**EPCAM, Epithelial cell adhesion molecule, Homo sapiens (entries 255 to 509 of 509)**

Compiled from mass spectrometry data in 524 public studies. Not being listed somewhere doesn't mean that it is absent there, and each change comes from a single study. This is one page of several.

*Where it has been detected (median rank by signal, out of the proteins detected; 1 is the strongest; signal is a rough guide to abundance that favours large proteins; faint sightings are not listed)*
- bronchial epithelial cells (Homo sapiens with Severe acute respiratory syndrome coronavirus 2)	no. 3200 of 5400 (1 study)
- SCC13 cells	no. 2900 of 4400 (1 study)
- naive pluripotent stem cells	no. 2900 of 4300 (1 study)
- cultured cancer cells	no. 4000 of 8300 (1 study)
- RPMI-8226 cells	no. 3500 of 6200 (2 studies, 3000 to 4100)
- foreskin fibroblasts	no. 4200 of 9000 (1 study)
- renal proximal tubular epithelial cells (Homo sapiens with BK polyomavirus)	no. 4000 of 7500 (1 study)
- Flp-In T-REx 293 cells	no. 4200 of 8300 (1 study)
- adrenal gland	no. 3800 of 6300 (1 study)
- Flp-In 293 cells	no. 4200 of 7700 (1 study)
- urothelial cells	no. 4200 of 7500 (1 study)
- proximal tubular epithelial cells	no. 3800 of 6400 (1 study)
- IGROV1 cells	no. 3500 of 5200 (1 study)
- RKO cells	no. 4200 of 7000 (1 study)
- cultured breast cell line	no. 4200 of 6900 (1 study)
- JJN-3 cells	no. 4600 of 8400 (1 study)
- A549 cells (Homo sapiens with Influenza A virus)	no. 4700 of 8600 (1 study)
- VL-17A cells	no. 4000 of 6100 (1 study)
- 293T cells	no. 4500 of 7600 (1 study)
- 293T cells (Homo sapiens with Severe acute respiratory syndrome coronavirus 2)	no. 4500 of 7600 (1 study)
- PSN1 cells	no. 4900 of 8900 (1 study)
- K562 cells	no. 4500 of 7300 (9 studies, middle half 3800 to 4700)
- head and neck squamous cell carcinoma tumor	no. 5100 of 9200 (1 study)
- A549-ACE2 cells	no. 4300 of 6300 (1 study)
- RCC4 cells	no. 4300 of 6300 (1 study)
- A549 cells	no. 5100 of 8700 (2 studies)
- A549-ACE2 cells (Homo sapiens with Severe acute respiratory syndrome coronavirus 2)	no. 4400 of 6300 (1 study)
- H460 cells	no. 4400 of 6500 (1 study)
- U2OS cells	no. 5200 of 8700 (2 studies, 4900 to 5400)
- BT-549 cells	no. 4700 of 7000 (1 study)
- 1321N1 cells	no. 6100 of 11000 (1 study)
- embryoid bodies	no. 5000 of 7200 (1 study)

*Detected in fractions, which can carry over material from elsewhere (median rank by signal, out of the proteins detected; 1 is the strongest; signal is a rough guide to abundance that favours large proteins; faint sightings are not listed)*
- LoVo cells, extracellular vesicles	no. 25 of 2000 (1 study)
- COLO 205 cells, extracellular vesicles	no. 32 of 2100 (1 study)
- pancreatic cancer cell lines, cell surface	no. 44 of 3600 (1 study)
- kidney organoids, cell surface	no. 14 of 350 (1 study)
- SW480 cells, extracellular vesicles	no. 33 of 1600 (2 studies, 30 to 36)
- HaCaT cells, cell surface	no. 30 of 1100 (1 study)
- HCT116 cells, membranes	no. 53 of 3100 (2 studies, 42 to 64)
- HepG2 cells, mitochondria	no. 40 of 1700 (1 study)
- MCF7 cells, extracellular vesicles	no. 56 of 2000 (5 studies, 30 to 530)
- HT-29 cells, extracellular vesicles	no. 62 of 2300 (1 study)
- HCT116 cells, extracellular vesicles	no. 50 of 1200 (2 studies, 31 to 70)
- colorectal cancer organoids, culture medium	no. 100 of 3700 (1 study)
- Caco-2 cells, membranes	no. 97 of 2600 (1 study)
- Caco-2 cells, extracellular vesicles	no. 99 of 1700 (1 study)
- 16HBE14o- cells, microvesicles (Homo sapiens with Mycobacteroides abscessus)	no. 210 of 4500 (1 study)
- 1411H cells, culture medium	no. 120 of 990 (1 study)
- KM12L4a cells, culture medium	no. 200 of 2700 (1 study)
- MIHA cells, extracellular vesicles	no. 190 of 1800 (1 study)
- HCC4018 cells, culture medium	no. 170 of 1500 (1 study)
- induced pluripotent stem cells, mitochondria-enriched membranes	no. 260 of 3300 (1 study)
- 16HBE14o- cells, microvesicles	no. 290 of 3800 (1 study)
- appendix, lysosome-enriched fraction	no. 220 of 2100 (1 study)
- NCI-H2081 cells, culture medium	no. 180 of 1400 (1 study)
- HCT116 cells, mitochondria	no. 260 of 2700 (1 study)
- pancreatic cancer cell lines, nucleus	no. 290 of 2800 (1 study)
- HaCaT cells, culture medium	no. 200 of 1300 (1 study)
- AGS cells, extracellular vesicles	no. 220 of 1400 (1 study)
- PC-3 cells, extracellular vesicles	no. 190 of 1000 (1 study)
- HT-29 cells, culture medium	no. 280 of 2200 (1 study)
- 16HBE14o- cells, extracellular vesicles	no. 210 of 1200 (1 study)
- HCC4011 cells, culture medium	no. 190 of 850 (1 study)
- lung, extracellular vesicles	no. 280 of 1800 (1 study)
- RL95-2 cells, extracellular vesicles	no. 260 of 1400 (1 study)
- PNT2 cells, membranes	no. 380 of 3000 (1 study)
- AGS cells, extracellular vesicles (Homo sapiens with Helicobacter pylori)	no. 280 of 1600 (1 study)
- H1975 cells, culture medium	no. 180 of 640 (1 study)
- COLO 205 cells, culture medium	no. 350 of 2200 (1 study)
- MCF10A cells, extracellular vesicles	no. 350 of 2100 (1 study)
- AsPC-1 cells, culture medium	no. 280 of 1300 (1 study)
- BxPC-3 cells, extracellular vesicles (Homo sapiens with Rattus norvegicus)	no. 240 of 960 (1 study)
- SK-OV-3 cells, extracellular vesicles	no. 280 of 1200 (1 study)
- NCI-H358 tumoroids, extracellular matrix extract	no. 420 of 2500 (1 study)
- MDA-MB-468 cells, culture medium	no. 410 of 2400 (1 study)
- LNCaP cells, extracellular vesicles	no. 530 of 3800 (1 study)
- MCF7 cells, membrane and organelle fraction	no. 370 of 1800 (1 study)
- LoVo cells, culture medium	no. 410 of 2100 (1 study)
- ascites, extracellular vesicles	no. 340 of 1500 (1 study)
- OVCAR-8 cells, cell surface	no. 320 of 1300 (1 study)
- Man-13 embryonic stem cells, culture medium	no. 430 of 2300 (1 study)
- SK-BR-3 cells, membranes	no. 450 of 2500 (1 study)
- Caco-2 cells, culture medium	no. 410 of 2000 (1 study)
- breast cancer cell lines, culture medium	no. 360 of 1500 (1 study)
- virions (Zaire ebolavirus with Homo sapiens)	no. 550 of 3300 (1 study)
- DiFi cells, extracellular nanoparticles	no. 350 of 1300 (1 study)
- kidney tubulointerstitium, cellular fraction	no. 440 of 2000 (1 study)
- pancreatic cancer cell lines, culture medium	no. 560 of 2900 (2 studies, 91 to 1000)
- MDA-MB-231 cells, extracellular vesicles	no. 400 of 1500 (2 studies, 230 to 560)
- amniotic fluid, extracellular vesicles	no. 660 of 4100 (2 studies, 430 to 900)
- HCT116 cells, nucleus	no. 680 of 4100 (2 studies, 470 to 890)
- HCT116 cells, culture medium	no. 550 of 2400 (2 studies, 460 to 640)
- HCT116 cells, cytoplasm	no. 650 of 3000 (2 studies, 650 to 660)
- colorectal cancer cell lines, culture medium	no. 820 of 4100 (1 study)
- HEK293 cells, exported nanoparticle-condensate complexes	no. 670 of 2500 (1 study)
- LS1034 cells, culture medium	no. 1000 of 5700 (1 study)
- SW480 cells, culture medium	no. 840 of 3700 (2 studies, 300 to 1400)
- PANC-1 cells, extracellular vesicles	no. 720 of 2500 (1 study)
- HEK293 cells, mitochondria	no. 860 of 3400 (3 studies, 750 to 1200)
- plasma cells, cell surface	no. 930 of 3500 (1 study)
- PC-3 cells, membranes	no. 1100 of 4600 (1 study)
- cancer-associated fibroblasts, culture medium	no. 1200 of 4100 (1 study)

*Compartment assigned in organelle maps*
- plasma membrane	Flp-In 293 cells, CFBE41o- cells

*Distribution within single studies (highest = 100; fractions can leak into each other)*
- endometrium cancer cell lines 100, prostate cancer cell lines 87, large intestine cancer cell lines 59, stomach cancer cell lines 44, down to soft tissue cancer cell lines 3
- HCC38 cells 100, SUM149PT cells 98, BT-20 cells 80, HCC1143 cells 79, down to MDA-MB-157 cells 24
- HCC1599 cells 100, SUM185PE cells 98, MDA-MB-468 cells 75, HCC2157 cells 68, down to BT-549 cells 29
- induced pluripotent stem cells 100, embryoid bodies 17, foreskin fibroblasts 5
- HT-29 cells 100, induced pluripotent stem cells 37, RKO cells 15
- embryonic stem cells 100, embryoid bodies 50, foreskin fibroblasts 28
- embryoid bodies 100, embryonic stem cells 74, foreskin fibroblasts 25
- ZR-75 cells extracellular vesicles 100, MCF7 cells extracellular vesicles 84, MDA-MB-453 cells extracellular vesicles 69, MDA-MB-231 cells extracellular vesicles 5
- SU.86.86 cells 100, KYSE-270 cells 42, TT cells 41, COR-L24 cells 36
- 2102Ep cells 100, embryonic stem cells 42
- Caco-2 cells membranes 100, PNT2 cells membranes 33, SK-BR-3 cells membranes 26
- NUGC cells 100, MKN cells 81
- induced pluripotent stem cells 100, iPSC-derived endothelial cells 4
- HCT116 cells 100, HEK293T cells 2, U2OS cells 2, RPE1 cells 1
- HuH-6 cells 100, Hep3B cells 33, HepG2 cells 8, Huh7 cells 5, down to SNU-387 cells 1
- MCF7 cells 100, A431 cells 57, K562 cells 6, NCI-H1975 cells 2
- colorectal cancer cell lines culture medium 100, pancreatic cancer cell lines culture medium 74, cancer-associated fibroblasts culture medium 52, lung cancer cell lines culture medium 39
- AsPC-1 cells 100, Panc 10.05 cells 84, HPAC cells 82, SW1990 cells 15, down to PANC-1 cells 13
- MCF7 cells 100, LNCaP cells 98, Jurkat cells 31, HEK293 cells 13, down to A549 cells 2
- Huh-6 cells 100, Hep3B cells 33, HepG2 cells 8, Huh7 cells 5, down to PH5CM-LTb1 cells 1
- CaOV3 cells 100, NIH:OVCAR-3 cells 63, KURAMOCHI cells 41, OVSAHO cells 37, down to JHOC-5 cells 7
- fractions of DiFi cells: extracellular vesicles 100, heavy extracellular vesicles 69, non-vesicular fraction 10
- fractions of MDA-MB-231 cells: large extracellular vesicles 100, small extracellular vesicles 77, motile vesicles 68, blebbisomes 46

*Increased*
- human 22Rv1 prostate cancer cells vs human RWPE-1 benign prostate epithelial cells | 22Rv1 prostate cancer cells vs benign RWPE-1 cells, both in MEM | 2.8× (n=3)
- surgically resected breast tissue from patients with triple-negative breast cancer | triple-negative breast tumor vs matched adjacent non-tumor tissue | 3.1× (n=9)
- primary normal human bronchial epithelial cells (NHBE) grown in culture | SARS-CoV-2 infection vs mock, both vehicle-treated | 2.3× (n=6)
- differentiated epithelial cells of human colon organoids grown in vitro vs stem cells of human colon organoids grown in vitro | differentiated cells vs stem cells | 1.7× (n=3)
- newly synthesized secreted proteins in culture medium of patient-derived colon organoids | microsatellite stable colorectal cancer vs healthy colon | 8.3× (n=3)
- embryoid bodies differentiated from human HS980 embryonic stem cells vs human HS980 embryonic stem cells | embryoid body differentiation vs undifferentiated stem cells | 1.3× (n=3)
- normal human epidermal keratinocytes cultured from neonatal foreskin | Q-VD-OPh vs DMSO vehicle | 2.3× (n=3)
- human HCT116 colorectal cancer cells | BRG1 knockout after 8 months vs early time point | 2.4× (n=2)
- human Flp-In T-REx HEK293 cells inducibly expressing V5-FLAG-tagged GCase or empty vector | E326K GCase overexpression vs empty vector | 1.6× (n=2)
- human HEK293 cells | ATP5F1B knockout vs wild type | 1.7× (n=3)
- human HEK293 wild-type cells | hypoxia (1% O2, 1 week) vs normoxia (21% O2) | 2× (n=3)
- human HEK293T cells | MG132 vs DMSO in cysteine-free medium | 2.1× (n=4)
- human induced pluripotent stem cells undergoing hepatogenic differentiation | day 12 of HC3X differentiation vs day 0 undifferentiated | 1.5× (n=4)
- human induced pluripotent stem cells undergoing hepatogenic differentiation | day 20 of HC3X differentiation vs day 0 undifferentiated | 1.7× (n=4)
- human Huh7 hepatoma cells | 10 mM FAC vs untreated | 1.5× (n=4)
- human Huh7 hepatoma cells | 10 mM FAC with copper vs untreated | 1.6× (n=4)
- induced hepatocytes differentiated from human iPSCs in culture vs human induced pluripotent stem cells | induced hepatocytes vs iPSCs, both control | 2.3× (n=5)
- human induced pluripotent stem cells 201B7 vs human dermal fibroblasts HDF1388 in culture | iPSC 201B7 vs parental dermal fibroblasts | quantified only in iPSC (n=3)
- human Ff-I01 iPSCs differentiated into hepatocyte-like cells in 2D culture | day 4 of differentiation vs day 0 iPSCs | 2.3× (n=2)
- human Ff-I01 iPSCs differentiated into hepatocyte-like cells in 2D culture | day 7 of differentiation vs day 0 iPSCs | 4.1× (n=3)
- human Ff-I01 iPSCs differentiated into hepatocyte-like cells in 2D culture | day 9 of differentiation vs day 0 iPSCs | 3.9× (n=3)
- human Ff-I01 iPSCs differentiated into hepatocyte-like cells in 2D culture | day 11 of differentiation vs day 0 iPSCs | 5.6× (n=3); this study has 3 more such comparisons
- human jejunal enteroids derived from adult stem cells | basal-out suspension culture vs Matrigel culture, both in differentiation medium for 6 days | 1.7× (n=4)
- NP-40-soluble proteins of human K562 cells | heat shock (1 h recovery) vs mock shock | 1.4× (n=3)
- lysosomes isolated by Lyso-IP from human K562 CRISPRi cells (total lysosomal extract) | ATP6V1E1 knockdown vs non-targeting control | 5.5× (n=3)
- human LNCaP prostate cancer cells vs human RWPE-1 benign prostate epithelial cells | LNCaP prostate cancer cells vs benign RWPE-1 cells, both in MEM | 2.8× (n=3)
- human MCF-7 breast cancer cells FACS-sorted from 3D spheroids | co-culture with neural progenitor cells vs spheroids alone | 4× (n=4)
- human MCF7 breast cancer cells | STARD7 shRNA knockdown vs control shRNA | 1.8× (n=3)
- human PANC-1 pancreatic cancer cells | RMC-7977 (168 h) vs DMSO | 2.8× (n=3)
- human PC-3 prostate cancer cells | long-term zinc treatment vs untreated | 12× (n=3)
- human RWPE-1 benign prostate epithelial cells | KSFM vs MEM culture medium in RWPE-1 cells | 1.8× (n=3)
- human naive pluripotent stem cells differentiated in 2D culture toward trophectoderm | 2% DMSO vs N2B27 medium without DMSO | 1.9×

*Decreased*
- human A549 lung adenocarcinoma cells | bleomycin (60 ug/mL, 72 h) vs DMSO control | 1.9× (n=5)
- human A549-ACE2 cells | DZNep vs vehicle, SARS-CoV-2 infected | quantified only in SARS-CoV-2 vehicle (n=4)
- ascending colon biopsies from pediatric patients | Crohn's disease affected area vs control | 1.5× (n=32)
- ascending colon biopsies from pediatric patients | ulcerative colitis affected area vs control | 2.3× (n=30)
- human Calu-3 cells | SARS-CoV-2 infection (24 h) vs mock | 1.4× (n=3)
- human cerebral organoids derived from stem cells | day 25 vs day 0 of differentiation | 6× (n=4)
- human cerebral organoids derived from stem cells | day 43 vs day 0 of differentiation | 12× (n=4)
- human cerebral organoids derived from stem cells | day 70 vs day 0 of differentiation | 10× (n=4)
- human cerebral organoids derived from stem cells | day 120 vs day 0 of differentiation | 10× (n=4)
- human CHLA-266 atypical teratoid/rhabdoid tumor cells | KIF3A knockdown vs control siRNA | 1.7× (n=4)
- extracellular vesicles isolated from the interstitium of human colon tissue | colon tumour vs non-tumour mucosa | 2.5× (n=10)
- formalin-fixed paraffin-embedded tissue from colorectal cancer patients | primary colorectal cancer tumour vs normal colon tissue | 1.8× (n=16)
- colorectal adenocarcinoma tissue of colorectal cancer patients vs colonic mucosa of colorectal cancer patients | colorectal adenocarcinoma vs matched benign colonic mucosa | 1.9× (n=15)
- 10-week cortical organoids differentiated from human induced pluripotent stem cells vs human induced pluripotent stem cells (UCLiOO017-A-1 line) | cortical organoids (IDMA medium) vs undifferentiated iPSCs | quantified only in iPSC (n=3)
- embryoid bodies differentiated from human hi12 iPSCs vs human hi12 induced pluripotent stem cells | embryoid bodies vs iPSCs | 5.8× (n=3)
- embryoid bodies differentiated from human H9 embryonic stem cells vs human H9 embryonic stem cells | embryoid body differentiation vs undifferentiated stem cells | 2× (n=3)
- laser-microdissected epithelial cells from human fallopian tube lesions and high-grade serous carcinoma | invasive carcinoma vs FOXJ1-negative epithelium | 1.7× (n=6)
- human HCC827 lung adenocarcinoma cells | gefitinib-resistant HCC827/GR vs parental HCC827 | 6.4× (n=3)
- human HEK293 cells | COX6B1 knockout vs wild type | 1.6× (n=3)
- immature hepatocytes (day 16 of differentiation) derived from human embryonic stem cells | HNF4A DNA-binding domain deletion vs wild type, at day 16 | 3.4× (n=4)
- human HT-29 colorectal adenocarcinoma cells | 25 µM mitragynine (24 h) vs DMSO vehicle | 1.7× (n=5)
- human HT-29 colorectal adenocarcinoma cells | 50 µM mitragynine (24 h) vs DMSO vehicle | 2× (n=5)
- human hiPSC-derived Ngn2-induced neurons vs human hiPSCs | Ngn2-induced neurons (18 days) vs hiPSCs | 36× (n=2)
- human iPSC-derived NGN2-induced glutamatergic neurons | differentiation time point 10 vs time point 1 | 3.4× (n=2)
- H9 human embryonic stem cells differentiating into induced neurons by NGN2 induction | day 1 vs day 0 of neuronal differentiation | 2.3× (n=2)
- H9 human embryonic stem cells differentiating into induced neurons by NGN2 induction | day 2 vs day 0 of neuronal differentiation | 7.3× (n=2)
- H9 human embryonic stem cells differentiating into induced neurons by NGN2 induction | day 4 vs day 0 of neuronal differentiation | 19× (n=2)
- H9 human embryonic stem cells differentiating into induced neurons by NGN2 induction | day 6 vs day 0 of neuronal differentiation | 36× (n=2); this study has 3 more such comparisons
- human iPSC-derived NGN2-induced glial-free excitatory neurons (igNeurons) differentiated from iPSCs | 9 days of differentiation vs undifferentiated iPSCs | 2.8× (n=3)
- human iPSC-derived NGN2-induced glial-free excitatory neurons (igNeurons) differentiated from iPSCs | day 40 neurons vs undifferentiated iPSCs | 3.9× (n=3)
- human iPSC-derived cells carrying doxycycline-inducible NGN2, cultured feeder-free | day 7 of neuronal induction vs undifferentiated iPSCs | 63× (n=3)
- human iPSC-derived cells carrying doxycycline-inducible NGN2, cultured feeder-free | day 14 of neuronal induction vs undifferentiated iPSCs | 49× (n=3)
- human iPSC-derived cardiomyocytes | day 60 vs day 5 of maturation, wild type | 8.1× (n=3)
- human iPSC-derived cardiomyocytes | day 60 vs day 5 of maturation, cTnC D65A mutant | 14× (n=3)
- human iPSC-derived endothelial cells vs human induced pluripotent stem cells | iPSC-derived endothelial cells (day 21) vs undifferentiated iPSCs | 27× (n=3)
- human induced pluripotent stem cells differentiated into keratinocytes in culture | passage 0 vs day 17 of differentiation | 3.1× (n=5)
- human KOLF2.1J iPSCs differentiated into neurons in culture | day 3 of neuronal differentiation vs undifferentiated iPSCs | 20× (n=5)
- human KOLF2.1J iPSCs differentiated into neurons in culture | day 7 of neuronal differentiation vs undifferentiated iPSCs | quantified only in day 0 (n=5)
- human KOLF2.1J iPSCs differentiated into neurons in culture | day 10 of neuronal differentiation vs undifferentiated iPSCs | quantified only in day 0 (n=5)
- human KOLF2.1J iPSCs differentiated into neurons in culture | day 14 of neuronal differentiation vs undifferentiated iPSCs | quantified only in day 0 (n=5); this study has 2 more such comparisons
- human NGN3-inducible iPSC-derived neurons (NGN3m line) differentiated in culture | day 1 vs day 0 of doxycycline-induced NGN3 differentiation | 3.5× (n=3)
- human NGN3-inducible iPSC-derived neurons (NGN3m line) differentiated in culture | day 3 vs day 0 of doxycycline-induced NGN3 differentiation | 26× (n=3)
- human JMSU1 bladder cancer cells | erdafitinib-resistant vs parental | 1.8× (n=3)
- human K562 chronic myeloid leukemia cells and their imatinib-resistant derivative ImR | imatinib-resistant ImR vs parental K562, both drug-free | 3.4× (n=4)
- fresh-frozen tumour tissue from patients with liver or bile duct cancers | hepatocellular carcinoma vs intrahepatic cholangiocarcinoma on normal liver | 7.2× (n=6)
- human LNCaP cells grown in charcoal-stripped serum medium | 10 nM R1881 vs ethanol vehicle | 3.1× (n=3)
- human MCF10A cells | TGF-β1 (10 days) vs untreated | 4.1× (n=2)
- human MCF7 breast cancer cells | long-term estrogen-deprived (LTED) vs parental, both serum-starved and unstimulated | 1.6× (n=3)
- human MCF7 breast cancer cells | long-term estrogen-deprived (LTED) cells in their own estrogen-free medium vs parental cells in normal medium | 1.5× (n=3)
- human MDA-MB-231 breast cancer cells | palbociclib (7 days) vs DMSO, in serum-containing medium | 1.8× (n=2)
- human MDA-MB-231 breast cancer cells | palbociclib (7 days) vs DMSO, serum-free medium for the last 24 h | 2.3× (n=3)
- human iPSC-derived patterned motor neurons | differentiation time point 10 vs time point 1 | 3.4× (n=2)
- 3D neural stem cell spheroids derived from human SBAD2 iPSCs by neural induction vs human SBAD2 induced pluripotent stem cells | day 21 neural stem cells vs day 0 iPSCs | quantified only in hiPSC D0 (n=5)
- bioprinted 3D vascularized placenta barrier tissue models made from primary human trophoblasts and stroma cells | late-stage vs early-stage model | 2.6× (n=3)
- human pluripotent stem cells differentiating into cerebral organoids | 1 day vs 0 min of differentiation | 1.8× (n=4)
- human pluripotent stem cells differentiating into cerebral organoids | 4 days vs 0 min of differentiation | 2.9× (n=4)
- human pluripotent stem cells differentiating into cerebral organoids | 8 days vs 0 min of differentiation | 2.8× (n=4)
- human SW620 colorectal adenocarcinoma cells vs human SW480 colorectal adenocarcinoma cells | SW620 vs SW480 cells | 1.7× (n=3)

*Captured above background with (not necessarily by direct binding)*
- antibody pull-downs from live cultured human cells | 2E7 antibody pull-down vs control IgG pull-down, both with in situ crosslinking | quantified only in 2E7 crosslinked (n=2)
- avidin pull-downs from cultured human epithelial cells surface-labelled on ice | furan-biotin BF with NBS oxidation vs DMSO only | quantified only in BF + NBS (n=3)
- avidin pull-downs from cultured human epithelial cells surface-labelled on ice | furan-biotin BF6 with NBS oxidation vs DMSO only | quantified only in BF6 + NBS (n=3)
- Strep-Tactin pull-downs from human HEK293 cells with doxycycline-induced tagged protein expression | SLC12A6 pull-down vs GFP-SH control pull-down | 6× (n=2)
- culture medium of human 293T cells | biotinylated glycoproteins vs non-biotinylated background, TECPR2 mutant cells | quantified only in MUT secretome (n=4)
- cell surface of human 293T cells | biotinylated glycoproteins vs non-biotinylated background, parental cells | 370× (n=4)
- cell surface of human 293T cells | biotinylated glycoproteins vs non-biotinylated background, TECPR2 mutant cells | 3400× (n=4)
- anti-GFP pull-downs from human MCF-7 cells overexpressing GFP-tagged proteins vs anti-GFP pull-downs from human MCF-7 cells overexpressing GFP | GFP-TSPN6 pull-down vs GFP alone | 14× (n=4)
- NeutrAvidin pull-downs from polarized human T84 cell monolayers on transwell inserts | basolateral biotinylated pull-down vs non-biotinylated background | 98× (n=4)

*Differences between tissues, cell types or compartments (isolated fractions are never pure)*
- Homo sapiens | embryonal carcinoma cells vs foreskin fibroblasts | quantified only in EC cells (n=3)
- archival FFPE triple-negative breast cancer tissue, laser-microdissected cellular neighborhoods | immune-enriched vs tumor-enriched cellular neighborhood | 2.5× lower (n=4)
- Homo sapiens culture medium | CAF secretome vs colorectal cancer cell secretome | 1.6× lower (n=9)
- conditioned medium of human DiFi colorectal cancer cells | exomeres vs extracellular vesicle pellet, 2D culture | 4.3× lower (n=3)
- conditioned medium of human DiFi colorectal cancer cells | supermeres vs extracellular vesicle pellet, 2D culture | 6.3× lower (n=3)
- conditioned medium of human DiFi colorectal cancer cells | supermeres vs extracellular vesicle pellet, 3D culture | 4.2× lower (n=3)
- conditioned medium of human DiFi colorectal cancer cells grown in a 3D hollow-fiber bioreactor | non-vesicular fraction vs small EVs | 10× lower (n=4)
- Homo sapiens | embryonic stem cells vs foreskin fibroblasts | quantified only in hESCs (n=3)
- Homo sapiens | fibroblasts vs embryonic stem cells | 9.2× lower (n=3)
- Homo sapiens | fibroblasts vs iPSCs | 21× lower (n=3)
- Homo sapiens | foreskin fibroblasts vs H9 embryonic stem cells | 3.5× lower (n=3)
- Homo sapiens | foreskin fibroblasts vs HS980 embryonic stem cells | 2.9× lower (n=3)
- Homo sapiens | HCT116 vs HCT15 cells, both with BSA vehicle | 1.6× lower (n=6)
- Homo sapiens | HepG2 cells vs PH5CH hepatocytes | 89× higher (n=3)
- Homo sapiens | HT-29 cells vs iPSCs | 2.8× higher (n=3)
- Homo sapiens | HUVECs vs iPSCs | quantified only in iPSC (n=3)
- Homo sapiens | hiPS cells vs HEK293 cells, both carrying inducible KRAB-dCas9 | quantified only in inducible CRISPRi hiPSC (n=3)
- Homo sapiens | KURAMOCHI vs NIHOVCAR3 cells | 1.6× lower (n=6)
- Homo sapiens | KURAMOCHI vs CAOV3 cells | 2.5× lower (n=6)
- Homo sapiens | MCF-7 vs HEK293 cells | 2.3× higher (n=3)
- Homo sapiens extracellular vesicles | MDA-MB-231 exosomes vs MCF7 exosomes | 15× lower (n=4)
- Homo sapiens | RKO cells vs iPSCs | 2.3× lower (n=3)
- Homo sapiens | SCC-25 cells vs HSC-6 cells | 6.3× lower (n=3)
- Homo sapiens | tumor cell compartment vs stroma compartment, primary tumor | 5.6× higher (n=12)
- human SW480 colorectal cancer cells | small extracellular vesicles vs cell lysate | 88× higher (n=3)
- human SW480 colorectal cancer cells | large extracellular vesicles vs cell lysate | 68× higher (n=3)
- human SW480 colorectal cancer cells | small membrane-bound remnants vs cell lysate | 34× higher (n=3)
- human SW620 colorectal cancer cells | small extracellular vesicles vs cell lysate | 34× higher (n=3)
- human SW620 colorectal cancer cells | large extracellular vesicles vs cell lysate | 22× higher (n=3)
- human SW620 colorectal cancer cells | small membrane-bound remnants vs cell lysate | 7.3× higher (n=3)